Glycine max LOC100499803, V-type proton ATPase subunit G

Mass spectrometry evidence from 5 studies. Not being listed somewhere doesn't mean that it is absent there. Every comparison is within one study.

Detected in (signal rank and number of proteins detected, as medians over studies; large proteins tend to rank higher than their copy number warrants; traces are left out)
  root — no. 400 of 5500 (1 study)
  leaf — no. 470 of 4500 (2 studies, 330 to 610)
  radicle — no. 490 of 3100 (1 study)
  tempeh (microbial community with Glycine max) — no. 430 of 1100 (1 study)